**Proteins in the chromatin fraction of human KBM7 leukemia cells carrying a degradable MED14 (rows 1–323 of 3238)**

KBM7 is a near-haploid human cell line derived from chronic myeloid leukemia. Here, the Mediator subunit MED14 carries a dTAG degron, so it can be rapidly destroyed by adding a dTAG compound. These cells were left untreated. Nuclei were isolated through a sucrose cushion, and the insoluble chromatin pellet was digested with nuclease before analysis.

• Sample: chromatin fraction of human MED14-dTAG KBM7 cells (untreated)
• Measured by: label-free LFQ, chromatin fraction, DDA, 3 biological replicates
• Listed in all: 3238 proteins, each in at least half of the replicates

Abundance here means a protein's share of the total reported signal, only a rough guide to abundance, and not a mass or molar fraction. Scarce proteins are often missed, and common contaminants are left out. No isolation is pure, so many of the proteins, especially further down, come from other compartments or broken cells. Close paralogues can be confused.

H4C1 (Histone H4): 6.7%, usual location: nucleus and chromosome; H2BC12L/H2BC13/H2BC14/… (Histone H2B type F-S): 4.7%, usual location: nucleus and chromosome; H2AC6/H2AC25/H2AC4 (Histone H2A type 1-C): 3.4%, usual location: nucleus and chromosome; H1-4 (Histone H1.4): 1.7%, usual location: nucleus and chromosome; EEF1A1/EEF1A1P5 (Elongation factor 1-alpha 1): 1.5%, usual location: cytoplasm and nucleus; HNRNPA2B1 (Heterogeneous nuclear ribonucleoproteins A2/B1): 1.4%, usual location: nucleus and nucleoplasm; NPM1 (Nucleophosmin): 1.1%, usual location: nucleus and nucleolus; HNRNPC (Heterogeneous nuclear ribonucleoprotein C): 0.97%; H3-7 (Histone H3-7): 0.96%, usual location: nucleus and chromosome; ACTB (Actin, cytoplasmic 1): 0.96%, usual location: cytoplasm and cytoskeleton; PRKDC (DNA-dependent protein kinase catalytic subunit): 0.95%, usual location: nucleus and nucleolus; NONO (Non-POU domain-containing octamer-binding protein): 0.86%, usual location: nucleus and nucleolus; SFPQ (Splicing factor, proline- and glutamine-rich): 0.85%, usual location: nucleus and cytoplasm; HNRNPA1/HNRNPA1L2/HNRNPA1L3 (Heterogeneous nuclear ribonucleoprotein A1): 0.84%, usual location: nucleus and cytoplasm; HNRNPK (Heterogeneous nuclear ribonucleoprotein K): 0.79%, usual location: cytoplasm and nucleus; HNRNPM (Heterogeneous nuclear ribonucleoprotein M): 0.73%, usual location: nucleus and nucleolus; HNRNPL (Heterogeneous nuclear ribonucleoprotein L): 0.7%, usual location: nucleus and nucleoplasm; HNRNPA3 (Heterogeneous nuclear ribonucleoprotein A3): 0.66%, usual location: nucleus; LMNB1 (Lamin-B1): 0.65%, usual location: nucleus; HSPA8 (Heat shock cognate 71 kDa protein): 0.59%, usual location: cytoplasm and melanosome; TOP2A (DNA topoisomerase 2-alpha): 0.58%, usual location: cytoplasm and nucleus; HNRNPR (Heterogeneous nuclear ribonucleoprotein R): 0.52%, usual location: nucleus and microsome; DDX21 (Nucleolar RNA helicase 2): 0.51%, usual location: nucleus and nucleolus; H3C15 (Histone H3.2): 0.5%, usual location: nucleus and chromosome; RPS27A (Ubiquitin-ribosomal protein eS31 fusion protein): 0.5%, usual location: cytoplasm and nucleus; NCL (Nucleolin): 0.49%, usual location: nucleus and nucleolus; PPIB (Peptidyl-prolyl cis-trans isomerase B): 0.49%, usual location: virion and endoplasmic reticulum; MATR3 (Matrin-3): 0.46%.
DHX9 (ATP-dependent RNA helicase A): 0.45%, usual location: nucleus and nucleoplasm; HNRNPH1 (Heterogeneous nuclear ribonucleoprotein H): 0.44%, usual location: nucleus and nucleoplasm; HNRNPU (Heterogeneous nuclear ribonucleoprotein U): 0.44%, usual location: nucleus and chromosome; DDX39B (Spliceosome RNA helicase DDX39B): 0.43%, usual location: nucleus and cytoplasm; MACROH2A1 (Core histone macro-H2A.1): 0.43%, usual location: nucleus and chromosome; SLC25A5 (ADP/ATP translocase 2): 0.42%, usual location: mitochondrion and membrane; PARP1 (Poly [ADP-ribose] polymerase 1): 0.41%, usual location: chromosome and nucleus; SNRNP200 (U5 small nuclear ribonucleoprotein 200 kDa helicase): 0.39%, usual location: nucleus; PRPF8 (Pre-mRNA-processing-splicing factor 8): 0.39%, usual location: nucleus; PTBP1 (Polypyrimidine tract-binding protein 1): 0.39%, usual location: nucleus; RBMX (RNA-binding motif protein, X chromosome): 0.37%, usual location: nucleus; SRSF7 (Serine/arginine-rich splicing factor 7): 0.36%, usual location: nucleus and cytoplasm; GAPDH (Glyceraldehyde-3-phosphate dehydrogenase): 0.36%, usual location: cytoplasm and cytosol; DDX17 (Probable ATP-dependent RNA helicase DDX17): 0.36%, usual location: nucleus and nucleolus; HNRNPD (Heterogeneous nuclear ribonucleoprotein D0): 0.35%, usual location: nucleus and cytoplasm; TUBA1B (Tubulin alpha-1B chain): 0.34%, usual location: cytoplasm and cytoskeleton; HSP90AB1 (Heat shock protein HSP 90-beta): 0.34%, usual location: cytoplasm and melanosome; ILF3 (Interleukin enhancer-binding factor 3): 0.33%, usual location: nucleus and nucleolus; SUPT16H (FACT complex subunit SPT16): 0.32%, usual location: nucleus and chromosome; CHD4 (Chromodomain-helicase-DNA-binding protein 4): 0.32%, usual location: nucleus and cytoplasm; HMGB1/HMGB1P1 (High mobility group protein B1): 0.32%, usual location: nucleus and chromosome; HMGB2 (High mobility group protein B2): 0.3%, usual location: nucleus and chromosome; SMC1A (Structural maintenance of chromosomes protein 1A): 0.3%, usual location: nucleus and chromosome; NUMA1 (Nuclear mitotic apparatus protein 1): 0.28%, usual location: nucleus and nucleoplasm; SRSF1 (Serine/arginine-rich splicing factor 1): 0.27%, usual location: cytoplasm and nucleus; MKI67 (Proliferation marker protein Ki-67): 0.27%, usual location: chromosome and nucleus; ATP5F1B (ATP synthase F(1) complex subunit beta, mitochondrial): 0.27%, usual location: mitochondrion; EFTUD2 (116 kDa U5 small nuclear ribonucleoprotein component): 0.27%, usual location: nucleus.
TMPO (Lamina-associated polypeptide 2, isoform alpha): 0.26%, usual location: nucleus and chromosome; SSRP1 (FACT complex subunit SSRP1): 0.26%, usual location: nucleus and nucleolus; TOP2B (DNA topoisomerase 2-beta): 0.26%, usual location: nucleus and nucleolus; NOP56 (Nucleolar protein 56): 0.25%, usual location: nucleus and nucleolus; RPL4 (Large ribosomal subunit protein uL4): 0.25%, usual location: cytoplasm; ALDOA (Fructose-bisphosphate aldolase A): 0.25%, usual location: cytoplasm and myofibril; PRPF19 (Pre-mRNA-processing factor 19): 0.25%, usual location: nucleus and nucleoplasm; SF3B1 (Splicing factor 3B subunit 1): 0.23%, usual location: nucleus; ILF2 (Interleukin enhancer-binding factor 2): 0.23%, usual location: nucleus and nucleolus; DDX5 (Probable ATP-dependent RNA helicase DDX5): 0.23%, usual location: nucleus and nucleolus; SF3B3 (Splicing factor 3B subunit 3): 0.23%, usual location: nucleus; MYBBP1A (Myb-binding protein 1A): 0.23%, usual location: cytoplasm and nucleus; H2BC21/H2BC3/H2BC17/… (Histone H2B type 2-E): 0.23%, usual location: nucleus and chromosome; SMC3 (Structural maintenance of chromosomes protein 3): 0.23%, usual location: nucleus and chromosome; EIF4A3 (Eukaryotic initiation factor 4A-III): 0.22%, usual location: nucleus and cytoplasm; H1-2 (Histone H1.2): 0.22%, usual location: nucleus and chromosome; DDX3X (ATP-dependent RNA helicase DDX3X): 0.22%, usual location: cell membrane and nucleus; NOP58 (Nucleolar protein 58): 0.21%, usual location: nucleus and nucleolus; SMARCA5 (SWI/SNF-related matrix-associated actin-dependent regulator of chromatin subfamily A member 5): 0.21%, usual location: nucleus and chromosome; XRCC6 (X-ray repair cross-complementing protein 6): 0.21%, usual location: nucleus and chromosome; LMNB2 (Lamin-B2): 0.2%, usual location: nucleus; TUBB4B (Tubulin beta-4B chain): 0.2%, usual location: cytoplasm and cytoskeleton; H2AZ2/H2AZ1 (Histone H2A.V): 0.2%, usual location: nucleus and chromosome; MCM3 (DNA replication licensing factor MCM3): 0.2%, usual location: nucleus and chromosome; SNRPD2 (Small nuclear ribonucleoprotein Sm D2): 0.2%, usual location: cytoplasm and cytosol; CTPS2 (CTP synthase 2): 0.2%; ELAVL1 (ELAV-like protein 1): 0.2%, usual location: cytoplasm and nucleus; TPR (Nucleoprotein TPR): 0.19%, usual location: nucleus and nuclear pore complex.
RBBP4 (Histone-binding protein RBBP4): 0.19%, usual location: nucleus and chromosome; DNMT1 (DNA (cytosine-5)-methyltransferase 1): 0.19%, usual location: nucleus; PDS5A (Sister chromatid cohesion protein PDS5 homolog A): 0.19%, usual location: nucleus; FBL (rRNA 2'-O-methyltransferase fibrillarin): 0.18%, usual location: nucleus and nucleolus; CSE1L (Exportin-2): 0.18%, usual location: cytoplasm and nucleus; U2AF2 (Splicing factor U2AF 65 kDa subunit): 0.18%, usual location: nucleus; ATP5F1A (ATP synthase F(1) complex subunit alpha, mitochondrial): 0.18%, usual location: mitochondrion and cell membrane; TRIM28 (Transcription intermediary factor 1-beta): 0.18%, usual location: nucleus; RALY (RNA-binding protein Raly): 0.18%, usual location: nucleus; RCC2 (Protein RCC2): 0.18%, usual location: nucleus and nucleolus; SYNCRIP (Heterogeneous nuclear ribonucleoprotein Q): 0.18%, usual location: cytoplasm and microsome; SRRM2 (Serine/arginine repetitive matrix protein 2): 0.18%, usual location: nucleus; GTF2I (General transcription factor II-I): 0.17%, usual location: cytoplasm and nucleus; THRAP3 (Thyroid hormone receptor-associated protein 3): 0.17%, usual location: nucleus and nucleoplasm; SF3B2 (Splicing factor 3B subunit 2): 0.17%, usual location: nucleus; RCC1 (Regulator of chromosome condensation): 0.17%, usual location: nucleus and chromosome; KHSRP (Far upstream element-binding protein 2): 0.17%, usual location: nucleus and cytoplasm; MCM6 (DNA replication licensing factor MCM6): 0.17%, usual location: nucleus and chromosome; SMARCC1 (SWI/SNF complex subunit SMARCC1): 0.17%, usual location: nucleus and cytoplasm; RPN1 (Dolichyl-diphosphooligosaccharide--protein glycosyltransferase subunit 1): 0.17%, usual location: endoplasmic reticulum and melanosome; RBM14 (RNA-binding protein 14): 0.17%, usual location: nucleus and nucleolus; TOP1 (DNA topoisomerase 1): 0.16%, usual location: nucleus and nucleolus; RANBP2 (E3 SUMO-protein ligase RanBP2): 0.16%, usual location: nucleus and nuclear pore complex; PGK1 (Phosphoglycerate kinase 1): 0.16%, usual location: cytoplasm and cytosol; MCM2 (DNA replication licensing factor MCM2): 0.16%, usual location: nucleus and chromosome; IFI16 (Gamma-interferon-inducible protein 16): 0.16%, usual location: nucleus and cytoplasm; MCM4 (DNA replication licensing factor MCM4): 0.16%, usual location: nucleus and chromosome; ERH (Enhancer of rudimentary homolog): 0.15%, usual location: nucleus.
NAT10 (RNA cytidine acetyltransferase): 0.15%, usual location: nucleus and nucleolus; MCM5 (DNA replication licensing factor MCM5): 0.15%, usual location: nucleus and chromosome; VIM (Vimentin): 0.14%, usual location: cytoplasm and cytoskeleton; DEK (Protein DEK): 0.14%, usual location: nucleus; SNRPD3 (Small nuclear ribonucleoprotein Sm D3): 0.14%, usual location: cytoplasm and cytosol; SNRPG/SNRPGP15 (Small nuclear ribonucleoprotein G): 0.14%, usual location: cytoplasm and cytosol; XRCC5 (X-ray repair cross-complementing protein 5): 0.14%, usual location: nucleus and nucleolus; PKM (Pyruvate kinase PKM): 0.14%, usual location: cytoplasm and nucleus; HNRNPDL (Heterogeneous nuclear ribonucleoprotein D-like): 0.14%, usual location: nucleus and cytoplasm; HDAC1 (Histone deacetylase 1): 0.14%, usual location: nucleus; RPL18 (Large ribosomal subunit protein eL18): 0.14%, usual location: cytoplasm and cytosol; HP1BP3 (Heterochromatin protein 1-binding protein 3): 0.14%, usual location: nucleus and chromosome; ACIN1 (Apoptotic chromatin condensation inducer in the nucleus): 0.14%, usual location: nucleus and nucleoplasm; SUB1 (Activated RNA polymerase II transcriptional coactivator p15): 0.14%, usual location: nucleus; EEF2 (Elongation factor 2): 0.13%, usual location: cytoplasm and nucleus; HEATR1 (HEAT repeat-containing protein 1): 0.13%, usual location: nucleus and nucleolus; HSPD1 (60 kDa heat shock protein, mitochondrial): 0.13%, usual location: mitochondrion; SNRNP70 (U1 small nuclear ribonucleoprotein 70 kDa): 0.13%, usual location: nucleus and nucleoplasm; MCM7 (DNA replication licensing factor MCM7): 0.13%, usual location: nucleus and chromosome; HCFC1 (Host cell factor 1): 0.13%; CBX5 (Chromobox protein homolog 5): 0.13%, usual location: nucleus and chromosome; LRRC59 (Leucine-rich repeat-containing protein 59): 0.13%, usual location: microsome membrane and endoplasmic reticulum; RSL1D1 (Ribosomal L1 domain-containing protein 1): 0.13%, usual location: nucleus and nucleolus; PDCD11 (Protein RRP5 homolog): 0.13%, usual location: nucleus and nucleolus; HNRNPF (Heterogeneous nuclear ribonucleoprotein F): 0.12%, usual location: nucleus and nucleoplasm; PCNA (Proliferating cell nuclear antigen): 0.12%, usual location: nucleus; RPLP2 (Large ribosomal subunit protein P2): 0.12%; NOLC1 (Nucleolar and coiled-body phosphoprotein 1): 0.12%, usual location: nucleus and nucleolus.
CBX3 (Chromobox protein homolog 3): 0.12%, usual location: nucleus; ADAR (Double-stranded RNA-specific adenosine deaminase): 0.12%, usual location: cytoplasm and nucleus; SF3A1 (Splicing factor 3A subunit 1): 0.12%, usual location: nucleus; EIF4A1 (Eukaryotic initiation factor 4A-I): 0.12%, usual location: cytoplasm and perinuclear region; NOP2 (28S rRNA (cytosine(4447)-C(5))-methyltransferase): 0.11%, usual location: nucleus and nucleolus; RPL3 (Large ribosomal subunit protein uL3): 0.11%, usual location: nucleus and nucleolus; PRDX1 (Peroxiredoxin-1): 0.11%, usual location: cytoplasm and melanosome; CKAP5 (Cytoskeleton-associated protein 5): 0.11%, usual location: cytoplasm and cytoskeleton; CDC5L (Cell division cycle 5-like protein): 0.11%, usual location: nucleus and cytoplasm; FUS (RNA-binding protein FUS): 0.11%, usual location: nucleus; KPNA2 (Importin subunit alpha-1): 0.11%, usual location: cytoplasm and nucleus; RUVBL1 (RuvB-like 1): 0.11%, usual location: nucleus and nucleoplasm; PCBP1 (Poly(rC)-binding protein 1): 0.11%, usual location: nucleus and cytoplasm; BAZ1B (Tyrosine-protein kinase BAZ1B): 0.11%, usual location: nucleus; RIF1 (Telomere-associated protein RIF1): 0.11%, usual location: nucleus and chromosome; ALYREF (THO complex subunit 4): 0.11%, usual location: nucleus and cytoplasm; HSPA9 (Stress-70 protein, mitochondrial): 0.11%, usual location: mitochondrion and nucleus; ACTBL2 (Beta-actin-like protein 2): 0.11%, usual location: cytoplasm and cytoskeleton; RPL7A (Large ribosomal subunit protein eL8): 0.11%, usual location: cytoplasm; HNRNPAB (Heterogeneous nuclear ribonucleoprotein A/B): 0.11%, usual location: nucleus and cytoplasm; HNRNPH3 (Heterogeneous nuclear ribonucleoprotein H3): 0.1%, usual location: nucleus; DDX18 (ATP-dependent RNA helicase DDX18): 0.1%, usual location: nucleus and nucleolus; LBR (Delta(14)-sterol reductase LBR): 0.1%, usual location: nucleus and endoplasmic reticulum; NUP205 (Nuclear pore complex protein Nup205): 0.1%, usual location: nucleus and nuclear pore complex; KHDRBS1 (KH domain-containing, RNA-binding, signal transduction-associated protein 1): 0.1%, usual location: nucleus and cytoplasm; APEX1 (DNA repair nuclease/redox regulator APEX1): 0.1%, usual location: nucleus and nucleolus; SF3A3 (Splicing factor 3A subunit 3): 0.1%, usual location: nucleus; RPL30 (Large ribosomal subunit protein eL30): 0.1%, usual location: cytoplasm.
FEN1 (Flap endonuclease 1): 0.1%, usual location: nucleus and nucleolus; DKC1 (H/ACA ribonucleoprotein complex subunit DKC1): 0.1%, usual location: nucleus and nucleolus; KPNB1 (Importin subunit beta-1): 0.1%, usual location: cytoplasm and nucleus; UBTF (Nucleolar transcription factor 1): 0.1%, usual location: nucleus and nucleolus; PNN (Pinin): 0.1%, usual location: nucleus and cell junction; PUF60 (Poly(U)-binding-splicing factor PUF60): 0.1%, usual location: nucleus; RPL7 (Large ribosomal subunit protein uL30): 0.1%, usual location: cytoplasm; NUP93 (Nuclear pore complex protein Nup93): 0.098%, usual location: nucleus and nuclear pore complex; TCOF1 (Treacle protein): 0.098%, usual location: nucleus and nucleolus; PPP1CA (Serine/threonine-protein phosphatase PP1-alpha catalytic subunit): 0.097%, usual location: cytoplasm and nucleus; TAF15 (TATA-binding protein-associated factor 2N): 0.097%, usual location: nucleus and cytoplasm; SRSF6 (Serine/arginine-rich splicing factor 6): 0.097%, usual location: nucleus; PRPF40A (Pre-mRNA-processing factor 40 homolog A): 0.097%, usual location: nucleus; HDAC2 (Histone deacetylase 2): 0.097%, usual location: nucleus and cytoplasm; RUVBL2 (RuvB-like 2): 0.096%, usual location: nucleus and nucleoplasm; SARNP (SAP domain-containing ribonucleoprotein): 0.096%, usual location: nucleus; MDC1 (Mediator of DNA damage checkpoint protein 1): 0.096%, usual location: nucleus and chromosome; RPLP0/RPLP0P6 (Large ribosomal subunit protein uL10): 0.096%, usual location: nucleus and cytoplasm; MDN1 (Midasin): 0.096%, usual location: nucleus and nucleolus; RPS3 (Small ribosomal subunit protein uS3): 0.095%, usual location: cytoplasm and nucleus; UHRF1 (E3 ubiquitin-protein ligase UHRF1): 0.095%, usual location: nucleus; HNRNPA0 (Heterogeneous nuclear ribonucleoprotein A0): 0.095%, usual location: nucleus; GTPBP4 (GTP-binding protein 4): 0.095%, usual location: nucleus and nucleolus; SRSF3 (Serine/arginine-rich splicing factor 3): 0.094%, usual location: nucleus and cytoplasm; HMGA1 (High mobility group protein HMG-I/HMG-Y): 0.094%, usual location: nucleus and chromosome; MTA2 (Metastasis-associated protein MTA2): 0.093%, usual location: nucleus; DAZAP1 (DAZ-associated protein 1): 0.093%, usual location: cytoplasm and nucleus; STAG2 (Cohesin subunit SA-2): 0.093%, usual location: nucleus and chromosome.
RRP1B (Ribosomal RNA processing protein 1 homolog B): 0.091%, usual location: nucleus and nucleolus; RPN2 (Dolichyl-diphosphooligosaccharide--protein glycosyltransferase subunit 2): 0.091%, usual location: endoplasmic reticulum; DHX15 (ATP-dependent RNA helicase DHX15): 0.091%, usual location: nucleus and nucleolus; NUP98 (Nuclear pore complex protein Nup98-Nup96): 0.091%, usual location: nucleus and nuclear pore complex; TRA2B (Transformer-2 protein homolog beta): 0.09%, usual location: nucleus; PRPF6 (Pre-mRNA-processing factor 6): 0.09%, usual location: nucleus and nucleoplasm; PCBP2 (Poly(rC)-binding protein 2): 0.089%, usual location: nucleus and cytoplasm; VDAC1 (Non-selective voltage-gated ion channel VDAC1): 0.089%, usual location: mitochondrion and cell membrane; TMA7 (Translation machinery-associated protein 7): 0.089%; EEF1G (Elongation factor 1-gamma): 0.088%; RPS4X (Small ribosomal subunit protein eS4, X isoform): 0.088%, usual location: cytoplasm and nucleus; SNRPA (U1 small nuclear ribonucleoprotein A): 0.088%, usual location: nucleus; HSPA5 (Endoplasmic reticulum chaperone BiP): 0.086%, usual location: endoplasmic reticulum and melanosome; SF1 (Splicing factor 1): 0.086%, usual location: nucleus; SON (Protein SON): 0.086%, usual location: nucleus; SNRPB (Small nuclear ribonucleoprotein-associated proteins B and B'): 0.085%, usual location: cytoplasm and cytosol; KIF4A (Chromosome-associated kinesin KIF4A): 0.085%, usual location: nucleus and cytoplasm; PSIP1 (PC4 and SFRS1-interacting protein): 0.085%, usual location: nucleus; PHB2 (Prohibitin-2): 0.085%, usual location: mitochondrion and cytoplasm; SRSF2 (Serine/arginine-rich splicing factor 2): 0.085%, usual location: nucleus and nucleoplasm; U2AF1 (Splicing factor U2AF 35 kDa subunit): 0.084%, usual location: nucleus; PHF6 (PHD finger protein 6): 0.084%, usual location: nucleus and nucleolus; RPL13 (Large ribosomal subunit protein eL13): 0.084%, usual location: cytoplasm; VDAC2 (Non-selective voltage-gated ion channel VDAC2): 0.083%, usual location: mitochondrion and membrane; SRSF9 (Serine/arginine-rich splicing factor 9): 0.083%, usual location: nucleus; SMC2 (Structural maintenance of chromosomes protein 2): 0.083%, usual location: nucleus and cytoplasm; RBM39 (RNA-binding protein 39): 0.083%, usual location: nucleus; SNU13 (NHP2-like protein 1): 0.083%, usual location: nucleus and nucleolus.
DDX23 (Probable ATP-dependent RNA helicase DDX23): 0.082%, usual location: nucleus and chromosome; TUBB (Tubulin beta chain): 0.082%, usual location: cytoplasm and cytoskeleton; SRRM1 (Serine/arginine repetitive matrix protein 1): 0.082%, usual location: nucleus; SNRNP40 (U5 small nuclear ribonucleoprotein 40 kDa protein): 0.082%, usual location: nucleus; VRK1 (Serine/threonine-protein kinase VRK1): 0.082%, usual location: nucleus and cytoplasm; RPL23 (Large ribosomal subunit protein uL14): 0.081%, usual location: cytoplasm; SNRPD1 (Small nuclear ribonucleoprotein Sm D1): 0.08%, usual location: cytoplasm and cytosol; RPSA (Small ribosomal subunit protein uS2): 0.08%, usual location: cell membrane and cytoplasm; FUBP1 (Far upstream element-binding protein 1): 0.079%, usual location: nucleus; NUP155 (Nuclear pore complex protein Nup155): 0.079%, usual location: nucleus and nuclear pore complex; XRN2 (5'-3' exoribonuclease 2): 0.079%, usual location: nucleus and nucleolus; PA2G4 (Proliferation-associated protein 2G4): 0.079%, usual location: cytoplasm and nucleus; RBM25 (RNA-binding protein 25): 0.079%, usual location: nucleus and cytoplasm; DDX46 (Probable ATP-dependent RNA helicase DDX46): 0.078%, usual location: nucleus and cajal body; API5 (Apoptosis inhibitor 5): 0.078%, usual location: nucleus and cytoplasm; CFL1 (Cofilin-1): 0.078%, usual location: nucleus and cytoplasm; SRRT (Serrate RNA effector molecule homolog): 0.078%, usual location: nucleus and nucleoplasm; CEBPZ (CCAAT/enhancer-binding protein zeta): 0.078%, usual location: nucleus; RPL10A (Large ribosomal subunit protein uL1): 0.076%, usual location: cytoplasm; BCLAF1 (Bcl-2-associated transcription factor 1): 0.075%, usual location: cytoplasm and nucleus; LRPPRC (Leucine-rich PPR motif-containing protein, mitochondrial): 0.075%, usual location: mitochondrion and nucleus; RPL12 (Large ribosomal subunit protein uL11): 0.075%, usual location: cytoplasm; SMARCA4 (SWI/SNF-related matrix-associated actin-dependent regulator of chromatin subfamily A member 4): 0.075%, usual location: nucleus; RBBP7 (Histone-binding protein RBBP7): 0.075%, usual location: nucleus; IMMT (MICOS complex subunit MIC60): 0.075%; BUB3 (Mitotic checkpoint protein BUB3): 0.074%, usual location: nucleus and chromosome; RRP12 (RRP12-like protein): 0.074%, usual location: nucleus and nucleolus; TARDBP (TAR DNA-binding protein 43): 0.074%, usual location: nucleus and cytoplasm.
MYH9 (Myosin-9): 0.074%, usual location: cytoplasm and cytoskeleton; SART1 (U4/U6.U5 tri-snRNP-associated protein 1): 0.073%, usual location: nucleus; RPL6 (Large ribosomal subunit protein eL6): 0.072%, usual location: cytoplasm and cytosol; SNRPA1 (U2 small nuclear ribonucleoprotein A'): 0.072%, usual location: nucleus; RACK1 (Small ribosomal subunit protein RACK1): 0.072%, usual location: cell membrane and cytoplasm; SEPTIN2 (Septin-2): 0.072%, usual location: cytoplasm and cytoskeleton; PHB1 (Prohibitin 1): 0.071%, usual location: mitochondrion and nucleus; SND1 (Staphylococcal nuclease domain-containing protein 1): 0.071%, usual location: cytoplasm and nucleus; SMCHD1 (Structural maintenance of chromosomes flexible hinge domain-containing protein 1): 0.071%, usual location: chromosome; RPS9 (Small ribosomal subunit protein uS4): 0.071%, usual location: cytoplasm and nucleus; ZNF326 (DBIRD complex subunit ZNF326): 0.071%, usual location: nucleus; CBX1 (Chromobox protein homolog 1): 0.07%, usual location: nucleus; RPS3A (Small ribosomal subunit protein eS1): 0.07%, usual location: cytoplasm and nucleus; CDK1 (Cyclin-dependent kinase 1): 0.07%, usual location: nucleus and cytoplasm; ACTC1/ACTG2/ACTA2/… (Actin, alpha cardiac muscle 1): 0.07%, usual location: cytoplasm and cytoskeleton; SNRPE (Small nuclear ribonucleoprotein E): 0.069%, usual location: cytoplasm and cytosol; U2SURP (U2 snRNP-associated SURP motif-containing protein): 0.069%, usual location: nucleus; ACLY (ATP-citrate synthase): 0.069%, usual location: cytoplasm and cytosol; SAFB2 (Scaffold attachment factor B2): 0.069%, usual location: cytoplasm and nucleus; TCERG1 (Transcription elongation regulator 1): 0.068%, usual location: nucleus; ADNP (Activity-dependent neuroprotector homeobox protein): 0.068%, usual location: nucleus and chromosome; SMC4 (Structural maintenance of chromosomes protein 4): 0.068%, usual location: nucleus and cytoplasm; SIN3A (Paired amphipathic helix protein Sin3a): 0.067%, usual location: nucleus and nucleolus; WDR43 (WD repeat-containing protein 43): 0.067%, usual location: nucleus and nucleolus; RAD21 (Double-strand-break repair protein rad21 homolog): 0.067%, usual location: nucleus and chromosome; HSD17B4 (Peroxisomal multifunctional enzyme type 2): 0.066%, usual location: peroxisome; RPL15 (Large ribosomal subunit protein eL15): 0.066%, usual location: cytoplasm; EEF1B2 (Elongation factor 1-beta): 0.066%.
POLR1A (DNA-directed RNA polymerase I subunit RPA1): 0.066%, usual location: nucleus and nucleolus; EIF2S3/EIF2S3B (Eukaryotic translation initiation factor 2 subunit 3): 0.066%, usual location: cytoplasm and cytosol; TBL3 (Transducin beta-like protein 3): 0.065%, usual location: nucleus and nucleolus; TAOK3 (Serine/threonine-protein kinase TAO3): 0.065%, usual location: cytoplasm and cell membrane; SSBP1 (Single-stranded DNA-binding protein, mitochondrial): 0.065%, usual location: mitochondrion; SMU1 (WD40 repeat-containing protein SMU1): 0.065%, usual location: cytoplasm and nucleus; DDX1 (ATP-dependent RNA helicase DDX1): 0.065%, usual location: nucleus and cytoplasm; DDX39A (ATP-dependent RNA helicase DDX39A): 0.065%, usual location: nucleus and cytoplasm; RPL8 (Large ribosomal subunit protein uL2): 0.065%, usual location: cytoplasm; EIF5B (Eukaryotic translation initiation factor 5B): 0.065%, usual location: cytoplasm; RPS2 (Small ribosomal subunit protein uS5): 0.064%, usual location: cytoplasm and nucleus; IQGAP1 (Ras GTPase-activating-like protein IQGAP1): 0.064%, usual location: cell membrane and nucleus; EEF1D (Elongation factor 1-delta): 0.064%, usual location: nucleus; NUP160 (Nuclear pore complex protein Nup160): 0.063%, usual location: nucleus and nuclear pore complex; HNRNPUL2 (Heterogeneous nuclear ribonucleoprotein U-like protein 2): 0.063%, usual location: nucleus; ACTL6A (Actin-like protein 6A): 0.063%, usual location: nucleus; PLRG1 (Pleiotropic regulator 1): 0.063%, usual location: nucleus; DYNC1H1 (Cytoplasmic dynein 1 heavy chain 1): 0.062%, usual location: cytoplasm and cytoskeleton; NUP153 (Nuclear pore complex protein Nup153): 0.062%, usual location: nucleus and nuclear pore complex; RPL5 (Large ribosomal subunit protein uL18): 0.062%, usual location: cytoplasm and nucleus; NUDT21 (Cleavage and polyadenylation specificity factor subunit 5): 0.062%, usual location: nucleus and cytoplasm; H1-3 (Histone H1.3): 0.061%, usual location: nucleus and chromosome; NUP133 (Nuclear pore complex protein Nup133): 0.061%, usual location: nucleus and nuclear pore complex; SET/SETSIP (Protein SET): 0.061%, usual location: cytoplasm and cytosol; CDKN2A (Tumor suppressor ARF): 0.061%, usual location: nucleus and nucleolus; PES1 (Pescadillo homolog): 0.061%, usual location: nucleus and nucleolus; MTREX (Exosome RNA helicase MTR4): 0.061%, usual location: nucleus and nucleoplasm; FTSJ3 (pre-rRNA 2'-O-ribose RNA methyltransferase FTSJ3): 0.061%, usual location: nucleus and nucleolus.
RANGAP1 (Ran GTPase-activating protein 1): 0.061%, usual location: cytoplasm and nucleus; SMARCC2 (SWI/SNF complex subunit SMARCC2): 0.061%, usual location: nucleus; SEPTIN7 (Septin-7): 0.061%, usual location: cytoplasm and chromosome; ZFR (Zinc finger RNA-binding protein): 0.061%, usual location: nucleus and cytoplasm; WDR3 (WD repeat-containing protein 3): 0.06%, usual location: nucleus and nucleolus; RPL11 (Large ribosomal subunit protein uL5): 0.06%, usual location: nucleus and nucleolus; TPX2 (Targeting protein for Xklp2): 0.06%, usual location: nucleus and cytoplasm; NKRF (NF-kappa-B-repressing factor): 0.06%, usual location: nucleus and nucleolus; CCAR1 (Cell division cycle and apoptosis regulator protein 1): 0.06%, usual location: cytoplasm and perinuclear region; ATAD2 (ATPase family AAA domain-containing protein 2): 0.059%, usual location: nucleus; NIFK (MKI67 FHA domain-interacting nucleolar phosphoprotein): 0.059%, usual location: nucleus and nucleolus; THOC2 (THO complex subunit 2): 0.059%, usual location: nucleus and cytoplasm; SMARCE1 (SWI/SNF-related matrix-associated actin-dependent regulator of chromatin subfamily E member 1): 0.059%, usual location: nucleus; CCNB1 (G2/mitotic-specific cyclin-B1): 0.059%, usual location: cytoplasm and nucleus; HMGB3 (High mobility group protein B3): 0.059%, usual location: nucleus and chromosome.

Core and linker histones lead the list, followed by hnRNPs, splicing factors such as SFPQ and NONO, nucleolar proteins such as NPM1 and nucleolin, and chromatin enzymes such as PARP1 and TOP2A, as expected for a chromatin preparation. Abundant cytoplasmic and organelle proteins such as EEF1A1, GAPDH, the ADP/ATP translocase SLC25A5 and the ER-resident PPIB are also present, so the fraction is not pure chromatin.